== Q7SIC9 (Transketolase, chloroplastic) in Zea mays ==

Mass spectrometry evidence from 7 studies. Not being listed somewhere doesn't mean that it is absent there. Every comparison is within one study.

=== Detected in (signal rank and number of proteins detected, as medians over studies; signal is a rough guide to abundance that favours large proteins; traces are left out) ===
• leaf — rank 110 of 1400 (2 studies, 61 to 160)
• root (Zea mays with Herbaspirillum seropedicae) — rank 97 of 1000 (1 study)
• root — rank 100 of 1000 (3 studies, 74 to 100)
• leaf (Zea mays with Bipolaris maydis) — rank 230 of 680 (1 study)
• embryo — rank 490 of 1700 (1 study)
• callus — rank 460 of 1400 (1 study)

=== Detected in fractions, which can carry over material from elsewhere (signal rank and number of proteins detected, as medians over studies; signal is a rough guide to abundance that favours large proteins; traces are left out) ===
• root, soluble fraction — rank 180 of 1100 (1 study)

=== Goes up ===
• callus induced in culture from mature zygotic embryos of maize Tuxpeño VS-535 vs mature zygotic embryos of maize Tuxpeño VS-535; callus induced from mature embryo (one month) vs mature embryo: 2.6× (n=3)
• roots of maize seedlings (var. Dekalb 7815) grown in CaCl2 solution; Herbaspirillum seropedicae HRC54 inoculation vs uninoculated: 1.9× (n=3)

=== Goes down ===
• mature zygotic embryos of maize Tuxpeño VS-535 vs immature zygotic embryos of maize Tuxpeño VS-535; mature embryo vs immature embryo: 2× (n=3)
• leaves of popcorn inbred line L80 (low nitrogen use efficiency) at V6 stage; low nitrogen (10% N) vs high nitrogen (100% N): 1.6× (n=3)
• leaves of popcorn maize seedlings of the osmotic-tolerant inbred line 1824-2; PEG osmotic stress vs control in tolerant line: 1.8× (n=3)
• leaves of popcorn maize seedlings of the osmotic-sensitive inbred line 1877-3; PEG osmotic stress vs control in sensitive line: 2.2× (n=3)